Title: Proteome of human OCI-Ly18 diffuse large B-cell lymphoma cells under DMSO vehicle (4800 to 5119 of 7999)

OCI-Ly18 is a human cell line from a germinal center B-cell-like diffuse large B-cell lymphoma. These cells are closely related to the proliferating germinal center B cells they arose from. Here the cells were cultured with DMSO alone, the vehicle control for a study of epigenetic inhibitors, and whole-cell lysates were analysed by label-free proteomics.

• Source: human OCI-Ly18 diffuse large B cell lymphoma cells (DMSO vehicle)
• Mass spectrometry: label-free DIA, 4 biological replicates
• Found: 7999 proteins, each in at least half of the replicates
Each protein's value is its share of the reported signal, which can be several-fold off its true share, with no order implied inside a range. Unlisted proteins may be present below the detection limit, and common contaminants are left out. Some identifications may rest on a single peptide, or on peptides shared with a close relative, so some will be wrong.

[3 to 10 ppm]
• ABRAXAS1 BRCA1-A complex subunit Abraxas 1
• ABT1 Activator of basal transcription 1
• ACBD6 Acyl-CoA-binding domain-containing protein 6
• ACOT8 Acyl-coenzyme A thioesterase 8
• ACSL5 Long-chain-fatty-acid--CoA ligase 5
• ACYP2 Acylphosphatase-2
• ADAM19 Disintegrin and metalloproteinase domain-containing protein 19
• AEBP2 Zinc finger protein AEBP2
• AFG2A ATPase family gene 2 protein homolog A
• AGTRAP Type-1 angiotensin II receptor-associated protein
• AKNA Microtubule organization protein AKNA
• AKR1B10/AKR1B15 Aldo-keto reductase family 1 member B10
• AKR1C3/AKR1C1 Aldo-keto reductase family 1 member C3
• ANXA4 Annexin A4
• APOBEC3C DNA dC->dU-editing enzyme APOBEC-3C
• ARHGAP5 Rho GTPase-activating protein 5
• ARMC10 Armadillo repeat-containing protein 10
• ARMT1 Damage-control phosphatase ARMT1
• ATG12 Ubiquitin-like protein ATG12
• ATG2B Autophagy-related protein 2 homolog B
• ATP11B Phospholipid-transporting ATPase IF
• ATP13A3 Polyamine-transporting ATPase 13A3
• ATP6V0C V-type proton ATPase 16 kDa proteolipid subunit c
• ATP6V1F V-type proton ATPase subunit F
• BACC1 BPTF-associated chromatin complex component 1
• BCL11A BCL11 transcription factor A
• BCL6 B-cell lymphoma 6 protein
• BLTP3A Bridge-like lipid transfer protein family member 3A
• BNIP3L BCL2/adenovirus E1B 19 kDa protein-interacting protein 3-like
• BRPF1 Peregrin
• C18orf21 UPF0711 protein C18orf21
• C1orf122 Uncharacterized protein C1orf122
• C5orf24 UPF0461 protein C5orf24
• C8orf82 UPF0598 protein C8orf82
• CARMIL1 F-actin-uncapping protein LRRC16A
• CASK Peripheral plasma membrane protein CASK
• CASP1 Caspase-1
• CASP4/CASP5 Caspase-4
• CCP110 Centriolar coiled-coil protein of 110 kDa
• CD83 CD83 antigen
• CDK8/CDK19 Cyclin-dependent kinase 8
• CDS2 Phosphatidate cytidylyltransferase 2
• CENPI Centromere protein I
• CEP152 Centrosomal protein of 152 kDa
• CEP350 Centrosome-associated protein 350
• CEP44 Centrosomal protein of 44 kDa
• CHD9 Chromodomain-helicase-DNA-binding protein 9
• CNOT6L CCR4-NOT transcription complex subunit 6-like
• CNOT7 CCR4-NOT transcription complex subunit 7
• COG3 Conserved oligomeric Golgi complex subunit 3
• COG7 Conserved oligomeric Golgi complex subunit 7
• COMTD1 Catechol O-methyltransferase domain-containing protein 1
• COTL1 Coactosin-like protein
• COX18 Cytochrome c oxidase assembly protein COX18, mitochondrial
• CRABP1 Cellular retinoic acid-binding protein 1
• CRTAP Cartilage-associated protein
• CRTC1 CREB-regulated transcription coactivator 1
• CYFIP1 Cytoplasmic FMR1-interacting protein 1
• CYTH1/CYTH3/CYTH2 Cytohesin-1
• D2HGDH D-2-hydroxyglutarate dehydrogenase, mitochondrial
• DCAF11 DDB1- and CUL4-associated factor 11
• DENND1A DENN domain-containing protein 1A
• DESI1 Desumoylating isopeptidase 1
• DHRS7 Dehydrogenase/reductase SDR family member 7
• DHX40 Probable ATP-dependent RNA helicase DHX40
• DHX57/DHX36 Putative ATP-dependent RNA helicase DHX57
• DIAPH2 Protein diaphanous homolog 2
• DLG3 Disks large homolog 3
• DNAJB12 DnaJ homolog subfamily B member 12
• DNM3 Dynamin-3
• DPY19L3 Protein C-mannosyl-transferase DPY19L3
• DUS2 tRNA-dihydrouridine(20) synthase [NAD(P)+]-like
• DUSP12 Dual specificity protein phosphatase 12
• E2F4 Transcription factor E2F4
• ECT2 Protein ECT2
• EGLN1 Egl nine homolog 1
• EMB Embigin
• EML3 Echinoderm microtubule-associated protein-like 3
• ERCC4 DNA repair endonuclease XPF
• EXOG Nuclease EXOG, mitochondrial
• EXTL2 Exostosin-like 2
• FAM136A Protein FAM136A
• FAM76A Protein FAM76A
• FAS Tumor necrosis factor receptor superfamily member 6
• FBXL18 F-box/LRR-repeat protein 18
• GALT Galactose-1-phosphate uridylyltransferase
• GCFC2 Intron Large complex component GCFC2
• GET1 Guided entry of tail-anchored proteins factor 1
• GIPC1 PDZ domain-containing protein GIPC1
• GKAP1 G kinase-anchoring protein 1
• GNB1L Guanine nucleotide-binding protein subunit beta-like protein 1
• GNB2 Guanine nucleotide-binding protein G(I)/G(S)/G(T) subunit beta-2
• GRAP/GRAPL GRB2-related adapter protein
• GSKIP GSK3B-interacting protein
• HEATR5B HEAT repeat-containing protein 5B
• HLA-DMA HLA class II histocompatibility antigen, DM alpha chain
• HLA-DOB HLA class II histocompatibility antigen, DO beta chain
• HLA-E/HLA-B HLA class I histocompatibility antigen, alpha chain E
• HMGCR 3-hydroxy-3-methylglutaryl-coenzyme A reductase
• HPS5 BLOC-2 complex member HPS5
• HRK Activator of apoptosis harakiri
• HROB Homologous recombination OB-fold protein
• IFI30 Gamma-interferon-inducible lysosomal thiol reductase
• IFNGR1 Interferon gamma receptor 1
• IGF1R Insulin-like growth factor 1 receptor
• INO80B INO80 complex subunit B
• INTS10 Integrator complex subunit 10
• ITPKB Inositol-trisphosphate 3-kinase B
• JMJD6 Bifunctional arginine demethylase and lysyl-hydroxylase JMJD6
• KBTBD4 Kelch repeat and BTB domain-containing protein 4
• KCMF1 E3 ubiquitin-protein ligase KCMF1
• KCTD10 BTB/POZ domain-containing adapter for CUL3-mediated RhoA degradation protein 3
• KDM3A Lysine-specific demethylase 3A
• KIDINS220 Kinase D-interacting substrate of 220 kDa
• KIF14 Kinesin-like protein KIF14
• KIN DNA/RNA-binding protein KIN17
• KLC2 Kinesin light chain 2
• L2HGDH L-2-hydroxyglutarate dehydrogenase, mitochondrial
• LIMD1 LIM domain-containing protein 1
• LIMS1 LIM and senescent cell antigen-like-containing domain protein 1
• LIPA Lysosomal acid lipase/cholesteryl ester hydrolase
• LMBRD2 G-protein coupled receptor-associated protein LMBRD2
• LPCAT1 Lysophosphatidylcholine acyltransferase 1
• LPIN2 Phosphatidate phosphatase LPIN2
• LRCH1 Leucine-rich repeat and calponin homology domain-containing protein 1
• LSR Lipolysis-stimulated lipoprotein receptor
• LYSMD1/LYSMD2 LysM and putative peptidoglycan-binding domain-containing protein 1
• MAD2L2 Mitotic spindle assembly checkpoint protein MAD2B
• MAEA E3 ubiquitin-protein transferase MAEA
• MAFG Transcription factor MafG
• MAGI1 Membrane-associated guanylate kinase, WW and PDZ domain-containing protein 1
• MAP3K4 Mitogen-activated protein kinase kinase kinase 4
• MAP3K7 Mitogen-activated protein kinase kinase kinase 7
• MAP4K2 Mitogen-activated protein kinase kinase kinase kinase 2
• MBP Myelin basic protein
• MCM10 Protein MCM10 homolog
• MCM3AP Germinal-center associated nuclear protein
• MCRIP1 Mapk-regulated corepressor-interacting protein 1
• MCUR1 Mitochondrial calcium uniporter regulator 1
• MED25 Mediator of RNA polymerase II transcription subunit 25
• MED8 Mediator of RNA polymerase II transcription subunit 8
• MFSD11 UNC93-like protein MFSD11
• MGST3 Glutathione S-transferase 3, mitochondrial
• MIB1 E3 ubiquitin-protein ligase MIB1
• MKRN2 E3 ubiquitin-protein ligase makorin-2
• MLF2 Myeloid leukemia factor 2
• MLYCD Malonyl-CoA decarboxylase, mitochondrial
• MTCL1 Microtubule cross-linking factor 1
• MTHFSD Methenyltetrahydrofolate synthase domain-containing protein
• MTIF3 Translation initiation factor IF-3, mitochondrial
• MTLN Mitoregulin
• MTMR14 Phosphatidylinositol-3,5-bisphosphate 3-phosphatase MTMR14
• MTMR4 Phosphatidylinositol-3,5-bisphosphate 3-phosphatase MTMR4
• MTNAP1 Mitochondrial nucleoid-associated protein 1
• MYB Transcriptional activator Myb
• MYC Myc proto-oncogene protein
• MYORG Myogenesis-regulating glycosidase
• NABP2 SOSS complex subunit B1
• NACC1 Nucleus accumbens-associated protein 1
• NAT1 Arylamine N-acetyltransferase 1
• NBEAL2 Neurobeachin-like protein 2
• NCKIPSD NCK-interacting protein with SH3 domain
• NCOA7 Nuclear receptor coactivator 7
• NCOR2 Nuclear receptor corepressor 2
• NDUFAF7 Protein arginine methyltransferase NDUFAF7, mitochondrial
• NEURL4 Neuralized-like protein 4
• NF2 Merlin
• NFATC1 Nuclear factor of activated T-cells, cytoplasmic 1
• NFKBIB NF-kappa-B inhibitor beta
• NHLRC2 NHL repeat-containing protein 2
• NISCH Nischarin
• NKAP/NKAPL NF-kappa-B-activating protein
• NKTR NK-tumor recognition protein
• NMRAL1 NmrA-like family domain-containing protein 1
• NOL12 Nucleolar protein 12
• NT5C3A Cytosolic 5'-nucleotidase 3A
• NUDT15 Nucleotide triphosphate diphosphatase NUDT15
• OPA3 Optic atrophy 3 protein
• ORAI2 Protein orai-2
• OSGEPL1 tRNA N6-adenosine threonylcarbamoyltransferase, mitochondrial
• OXR1 Oxidation resistance protein 1
• PAK1/PAK3 Serine/threonine-protein kinase PAK 1
• PAN3 PAN2-PAN3 deadenylation complex subunit PAN3
• PARG Poly(ADP-ribose) glycohydrolase
• PARP10 Protein mono-ADP-ribosyltransferase PARP10
• PCBD1 Pterin-4-alpha-carbinolamine dehydratase
• PDRG1 p53 and DNA damage-regulated protein 1
• PIBF1 Progesterone-induced-blocking factor 1
• PIP4K2C Phosphatidylinositol 5-phosphate 4-kinase type-2 gamma
• PIP5K1A Phosphatidylinositol 4-phosphate 5-kinase type-1 alpha
• PLEKHA3 Pleckstrin homology domain-containing family A member 3
• PLEKHA5 Pleckstrin homology domain-containing family A member 5
• PLEKHF1 Pleckstrin homology domain-containing family F member 1
• PLS1 Plastin-1
• POLE4 DNA polymerase epsilon subunit 4
• PPFIA1 Liprin-alpha-1
• PPP1R12C Protein phosphatase 1 regulatory subunit 12C
• PPP2R2D Serine/threonine-protein phosphatase 2A 55 kDa regulatory subunit B delta isoform
• PRDM10 PR domain zinc finger protein 10
• PRKAR2B cAMP-dependent protein kinase type II-beta regulatory subunit
• PRKCE Protein kinase C epsilon type
• PRKCI Protein kinase C iota type
• PRORP Mitochondrial ribonuclease P catalytic subunit
• PRPF39 Pre-mRNA-processing factor 39
• PRUNE1 Exopolyphosphatase PRUNE1
• PTPMT1 Phosphatidylglycerophosphatase and protein-tyrosine phosphatase 1
• PTRHD1 Putative peptidyl-tRNA hydrolase PTRHD1
• PUS3 tRNA pseudouridine(38/39) synthase
• RABAC1 Prenylated Rab acceptor protein 1
• RABGAP1L Rab GTPase-activating protein 1-like
• RAD51AP1 RAD51-associated protein 1
• RAD54L2 Helicase ARIP4
• RAI14 Ankycorbin
• RALGPS2 Ras-specific guanine nucleotide-releasing factor RalGPS2
• RBKS Ribokinase
• RBM45 RNA-binding protein 45
• RC3H1/RC3H2 Roquin-1
• RCAN3 Calcipressin-3
• RECQL4 ATP-dependent DNA helicase Q4
• RFX5 DNA-binding protein RFX5
• RMND5A E3 ubiquitin-protein transferase RMND5A
• RNASET2 Ribonuclease T2
• RNF14 E3 ubiquitin-protein ligase RNF14
• RNF41 E3 ubiquitin-protein ligase NRDP1
• ROBO1 Roundabout homolog 1
• ROR1 Inactive tyrosine-protein kinase transmembrane receptor ROR1
• RPAP1 RNA polymerase II-associated protein 1
• RPL26L1 Ribosomal protein uL24-like
• RPS6KA5/RPS6KA4 Ribosomal protein S6 kinase alpha-5
• RWDD4 RWD domain-containing protein 4
• RXRB/RXRA Retinoic acid receptor RXR-beta
• S100A10 Protein S100-A10
• SAP30L Histone deacetylase complex subunit SAP30L
• SAPCD2 Suppressor APC domain-containing protein 2
• SELENOF Selenoprotein F
• SELENOT Thioredoxin reductase-like selenoprotein T
• SEPHS2 Selenide, water dikinase 2
• SGO1 Shugoshin 1
• SH3KBP1 SH3 domain-containing kinase-binding protein 1
• SHC1 SHC-transforming protein 1
• SIRT6 NAD-dependent protein deacylase sirtuin-6
• SLC25A14 Brain mitochondrial carrier protein 1
• SLC6A6 Sodium- and chloride-dependent taurine transporter
• SMARCA1 SWI/SNF-related matrix-associated actin-dependent regulator of chromatin subfamily A member 1
• SMCR8 Guanine nucleotide exchange protein SMCR8
• SMG1 Serine/threonine-protein kinase SMG1
• SMG7 Nonsense-mediated mRNA decay factor SMG7
• SNRNP27 U4/U6.U5 small nuclear ribonucleoprotein 27 kDa protein
• SNRNP48 U11/U12 small nuclear ribonucleoprotein 48 kDa protein
• SNX29/SNX29P2 Sorting nexin-29
• SNX30 Sorting nexin-30
• SORL1 Sortilin-related receptor
• SP140L/SP100 Nuclear body protein SP140-like protein
• SPG21 Maspardin
• SQOR Sulfide:quinone oxidoreductase, mitochondrial
• SRCAP Helicase SRCAP
• SRSF8 Serine/arginine-rich splicing factor 8
• STIM1 Stromal interaction molecule 1
• STK38L Serine/threonine-protein kinase 38-like
• STS Steryl-sulfatase
• STX3 Syntaxin-3
• SYT11 Synaptotagmin-11
• TBC1D10A TBC1 domain family member 10A
• TBC1D4 TBC1 domain family member 4
• TFB1M Dimethyladenosine transferase 1, mitochondrial
• TFDP1 Transcription factor Dp-1
• TLE4/TLE1 Transducin-like enhancer protein 4
• TMEM177 Transmembrane protein 177
• TMEM185B/TMEM185A Transmembrane protein 185B
• TMF1 TATA element modulatory factor
• TOP3B DNA topoisomerase 3-beta-1
• TRAPPC14 Trafficking protein particle complex subunit 14
• TRIM11 E3 ubiquitin-protein ligase TRIM11
• TRIM4 E3 ubiquitin-protein ligase TRIM4
• TRIM9 E3 ubiquitin-protein ligase TRIM9
• TRMT11 tRNA (guanine(10)-N(2))-methyltransferase TRMT11
• TTPAL Alpha-tocopherol transfer protein-like
• TXNL4B Thioredoxin-like protein 4B
• TYW3 tRNA wybutosine-synthesizing protein 3 homolog
• UBAC1 Ubiquitin-associated domain-containing protein 1
• UBE2C Ubiquitin-conjugating enzyme E2 C
• UBE3C Ubiquitin-protein ligase E3C
• UBN1 Ubinuclein-1
• UBR2 E3 ubiquitin-protein ligase UBR2
• UBXN4 UBX domain-containing protein 4
• UFSP2 Ufm1-specific protease 2
• UNC119B/UNC119 Protein unc-119 homolog B
• USE1 Vesicle transport protein USE1
• USP3 Ubiquitin carboxyl-terminal hydrolase 3
• UXT Protein UXT
• VMA22 Vacuolar ATPase assembly protein VMA22
• VPS26C Vacuolar protein sorting-associated protein 26C
• VPS37A Vacuolar protein sorting-associated protein 37A
• VPS50 Syndetin
• WASHC3 WASH complex subunit 3
• WDR47 WD repeat-containing protein 47
• WDR73 Integrator complex assembly factor WDR73
• WDR91 WD repeat-containing protein 91
• WEE1 Wee1-like protein kinase
• YIF1B Protein YIF1B
• YIPF5 Protein YIPF5
• YJU2 Splicing factor YJU2
• ZBED1 E3 SUMO-protein ligase ZBED1
• ZBTB40 Zinc finger and BTB domain-containing protein 40
• ZDHHC5 Palmitoyltransferase ZDHHC5
• ZEB2 Zinc finger E-box-binding homeobox 2
• ZFC3H1 Zinc finger C3H1 domain-containing protein
• ZKSCAN8 Zinc finger protein with KRAB and SCAN domains 8
• ZNF185 Zinc finger protein 185
• ZNF217 Zinc finger protein 217
• ZNF316 Zinc finger protein 316
• ZNF451 E3 SUMO-protein ligase ZNF451
• ZNF460 Zinc finger protein 460
• ZNF552 Zinc finger protein 552
• ZNF592 Zinc finger protein 592
• ZNF593 Zinc finger protein 593
• ZNF609 Zinc finger protein 609
• ZNF655 Zinc finger protein 655
• ZNF771 Zinc finger protein 771
• ZNHIT2 Zinc finger HIT domain-containing protein 2